**Mus musculus Bloc1s5 Biogenesis of lysosome-related organelles complex 1 subunit 5 [Q8R015]**

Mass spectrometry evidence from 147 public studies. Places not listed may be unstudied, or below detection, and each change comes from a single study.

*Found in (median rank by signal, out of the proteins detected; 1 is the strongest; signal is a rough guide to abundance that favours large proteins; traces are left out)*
* RIL-175 cells  #110 of 1900 (1 study)
* small cell lung cancer cells  #270 of 5700 (1 study)
* bone marrow monocytes  #520 of 4100 (1 study)
* kidney medullary cells  #600 of 4200 (1 study)
* reprogrammed hepatocytes  #630 of 3800 (1 study)
* neural stem cells  #740 of 4000 (1 study)
* rectus femoris muscle  #660 of 2700 (1 study)
* bone marrow inflammatory monocytes  #1100 of 6700 (1 study)
* kidney tubules  #1800 of 6100 (2 studies, 1500 to 2100)
* liver-recruited macrophages  #1600 of 4600 (1 study)
* BV-2 cells  #2300 of 7100 (2 studies, 660 to 4000)
* macrophages  #2000 of 5500 (2 studies, 1600 to 2500)
* peritoneal macrophages  #2300 of 6800 (1 study)
* cecum  #1800 of 4200 (1 study)
* cultured microglia  #2400 of 7000 (1 study)
* C2C12 myotubes  #2200 of 5300 (2 studies, 1700 to 2600)
* AML12 cells  #2500 of 5600 (2 studies, 87 to 5000)
* glomerulus  #2900 of 7400 (2 studies, 2200 to 3700)
* late 2-cell embryo  #2500 of 5200 (2 studies, 1700 to 3200)
* left ventricle  #2400 of 4900 (1 study)
* B cells  #2900 of 6800 (2 studies, 2400 to 3400)
* mIMCD-3 cells  #2500 of 5100 (2 studies, 1300 to 3700)
* right ventricle  #2500 of 5100 (1 study)
* left atrium  #2600 of 5500 (1 study)
* pancreatic cancer organoids  #2600 of 5100 (1 study)
* RAW264.7 cells  #3000 of 6200 (1 study)
* heart  #2500 of 4500 (4 studies, 570 to 3700)
* epididymal white adipose tissue  #2600 of 4800 (5 studies, 580 to 4300)
* B16-F10 cells  #3300 of 7400 (1 study)
* femur  #3000 of 6200 (1 study)
* immortalized bone marrow-derived macrophages  #2900 of 5700 (2 studies, 2700 to 3200)
* calvarial osteoblasts  #2700 of 4800 (1 study)
* MII oocytes  #2800 of 5200 (2 studies, 2000 to 3700)
* right atrium  #2900 of 5500 (1 study)
* mini-oocytes  #3100 of 6000 (1 study)
* bone marrow-derived macrophages  #3300 of 6300 (6 studies, 2400 to 4400)
* spinal cord stem cell cultures  #3600 of 7700 (1 study)
* round spermatids  #3500 of 7000 (1 study)
* mast cells  #3400 of 6600 (1 study)
* LM3 cells  #3200 of 5800 (1 study)
* peritoneal exudate cells  #2900 of 4700 (1 study)
* small intestine  #3600 of 6900 (1 study)
* microglia  #3400 of 6100 (4 studies, 2800 to 4400)
* hematopoietic progenitor cells  #3600 of 6600 (1 study)
* preosteoclasts  #3300 of 5600 (1 study)
* MutuDC cells  #3600 of 6400 (1 study)
* kidney  #3600 of 6600 (10 studies, middle half 2900 to 4000)
* liver  #3600 of 6400 (25 studies, middle half 3200 to 4000)
* lung fibroblasts  #3800 of 7100 (1 study)
* full-grown oocytes  #2900 of 4200 (1 study)
* liver sinusoidal endothelial cells  #3600 of 6500 (1 study)
* forearm bone  #3600 of 6400 (1 study)
* pancreatic cancer cells  #3800 of 7100 (1 study)
* thymus  #3400 of 5800 (2 studies, 1400 to 5500)
* gonadal white adipocytes  #4100 of 7600 (1 study)
* podocytes  #4100 of 7400 (1 study)
* spleen  #4300 of 8200 (6 studies, 860 to 6000)
* stomach  #4200 of 7700 (1 study)
* spermatogonia  #4100 of 7300 (1 study)
* AML cells  #3600 of 5600 (1 study)
* cytotoxic T cells  #3600 of 5500 (2 studies, 3000 to 4100)
* marginal zone B cells  #3400 of 4900 (1 study)
* Ba/F3 cells  #3600 of 5700 (1 study)
* splenic marginal zone B cells  #3400 of 4900 (1 study)
* hypothalamus  #3700 of 6000 (1 study)
* intestine  #4300 of 7800 (2 studies, 4100 to 4400)
* embryonic fibroblasts  #4200 of 7600 (6 studies, 1900 to 5300)
* pelvis  #3800 of 6100 (1 study)
* spermatocytes  #4100 of 7000 (1 study)
* embryonic stem cells  #3900 of 6300 (2 studies, 2700 to 5100)
* blood progenitor cells  #4500 of 8300 (1 study)
* activated B cells  #4400 of 7800 (2 studies, 3700 to 5100)
* splenic red pulp macrophages  #4000 of 6400 (1 study)
* bEnd.3 cells  #3800 of 5600 (1 study)
* pancreas  #4400 of 7400 (2 studies, 3200 to 5500)
* gonadal adipose tissue  #4100 of 6400 (1 study)
* cardiac outflow tract  #4000 of 6200 (1 study)
* spleen B cells  #3900 of 5900 (2 studies, 3500 to 4400)
* kidney glomerulus  #4800 of 8800 (1 study)
* subcutaneous white adipose tissue  #4300 of 6900 (2 studies, 3600 to 5000)
* hepatoma cells  #4900 of 8600 (1 study)
* visceral adipose tissue  #4300 of 6300 (2 studies, 2500 to 6000)
* hepatocytes  #4400 of 6600 (3 studies, 2200 to 5300)
* fibroblasts  #4800 of 7900 (1 study)
* brain  #5600 of 11000 (1 study)
* NIH-3T3 cells  #4600 of 6800 (2 studies, 4500 to 4600)
* ML-1 cells  #4700 of 7100 (1 study)
* testis  #5100 of 8500 (4 studies, 530 to 5700)
* glomeruli  #5900 of 9700 (1 study)
* posterior presomitic mesoderm  #5400 of 7800 (1 study)
* ovary  #5500 of 7900 (1 study)
* primary neurons  #6000 of 9200 (1 study)

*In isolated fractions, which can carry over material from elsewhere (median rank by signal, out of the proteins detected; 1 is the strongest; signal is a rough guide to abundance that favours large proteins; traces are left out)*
* bone marrow, membranes  #1900 of 8500 (1 study)
* kidney, nuclear extract  #1800 of 7200 (1 study)

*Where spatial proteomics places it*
* cytoplasm  liver

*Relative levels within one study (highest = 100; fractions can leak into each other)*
* BV-2 cells 100, cultured microglia 15, microglia 6
* kidney 100, liver 67, brain 50

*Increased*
* anti-CD40 + IL-4 (40 h) vs naive, in B cells purified from lymph nodes of adult C57BL/6 mice: 2.5× (n=3)
* anti-IgM (40 h) vs naive, in B cells purified from lymph nodes of adult C57BL/6 mice: 1.6× (n=3)
* anti-IgM + anti-CD40 + IL-4 (40 h) vs naive, in B cells purified from lymph nodes of adult C57BL/6 mice: 2.3× (n=3)
* anti-IgM + IL-4 (40 h) vs naive, in B cells purified from lymph nodes of adult C57BL/6 mice: 3× (n=3)
* Usp30 knockout vs wild type, both restimulated with anti-CD3 for 4.5 h, in in vitro activated cytotoxic T lymphocytes from mouse, maintained in IL-2: 2.1× (n=4)
* 120 h vs 0 h, in mouse embryonic stem cell-derived gastruloids: quantified only in 120 h (n=3)
* medium from Atg7 knockout adipocytes vs medium from wild type adipocytes, both on high-fat diet, in medium conditioned for 24 h by gonadal white adipose tissue adipocytes from high-fat-diet-fed mice: 1.9× (n=4)
* heterozygous Chchd10 mutant knock-in vs wild type, in heart tissue of mice: 1.4× (n=4)
* hepatocyte-specific HyD-LIR-Venus expression (Alb-Cre) vs HyD-LIR flox/flox control without Cre, in livers of 5-week-old HyD-LIR flox/flox mice: 1.8×
* hepatocyte Tsc1 knockout with RagA GTP vs wild type, in livers of adult female mice after 24 h fasting: 1.6× (n=4)
* hepatocyte-specific Atg7 knockout vs control, in cytoplasmic fraction of livers from 3-month-old C57BL/6 mice: 3.3×
* hepatocyte Atg7 knockout with p62 S351A vs control, in cytoplasmic fraction of livers from 3-month-old C57BL/6 mice: 2.9×
* hepatocyte Atg7 knockout with p62 T352A vs control, in cytoplasmic fraction of livers from 3-month-old C57BL/6 mice: 2.5×
* high-fat diet vs low-fat diet, in liver of mice: 1.6× (n=5)
* valinomycin with oleic acid vs valinomycin alone, in mouse NIH-3T3 fibroblasts: quantified only in Valinomycin + oleic acid (n=3)
* zygotene vs leptotene spermatocytes, in sorted male germ cells from mouse testis: 1.8× (n=3)

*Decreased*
* activated vs naive, in primary B cells from mouse lymph nodes: 1.9× (n=3)
* Ybx1 shRNA knockdown vs non-targeting shRNA, in mouse Ba/F3 pro-B cells expressing JAK2 V617F: 2× (n=4)
* Compound 27 Elovl1 inhibitor (7 days) vs vehicle, in membrane fraction of bone marrow cells from INR leukemic mice co-cultured with bone marrow endothelial cells: 1.7× (n=3)
* 4 weeks vs 1 week of age, in brain of C57BL/6J mice: quantified only in 1 week (n=9)
* Pam3CSK4 priming then transfected Kdo2-lipid A vs untreated, in immortalized bone-marrow-derived macrophages from mice: 1.8× (n=3)
* day 21 vs day 7 of osteogenic differentiation, in matrix vesicles isolated from extracellular matrix of MC3T3-E1 mouse osteoblast cultures: 2.7× (n=3)
* Ndufs4 knockout vs non-targeting control, in allograft tumors of mouse melanoma cells grown in C57BL/6 mice: 1.3× (n=4)
* 24 h 2D culture of primary hepatocytes vs whole liver, in primary hepatocytes isolated from liver of adult male C57BL/6NTac mice and 2D-cultured vs liver of adult male C57BL/6NTac mice: 3.8× (n=8)

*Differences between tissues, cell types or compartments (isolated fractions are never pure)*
* kidney vs brain, in Mus musculus: 2× higher (n=2)
* kidney vs liver, ZT4, in Mus musculus nuclear extract: 2.4× higher (n=3)
* liver vs brain, in Mus musculus: 1.3× higher (n=2)
* lung vs kidney, in Mus musculus: 4.4× higher (n=3)
* pDC vs cDC1, in Mus musculus: 1.9× higher (n=4)
* pDC vs cDC2, in Mus musculus: 2.1× higher (n=4)

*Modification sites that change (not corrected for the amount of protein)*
* S23 phosphorylation (Q8R015): long-acting glucagon analogue vs vehicle, chow diet, in liver of mice: 6.5× higher (n=4)
* S23 phosphorylation (Q8R015): long-acting glucagon analogue vs vehicle, wild type on high-fat diet, in liver of mice: 4.9× higher (n=4)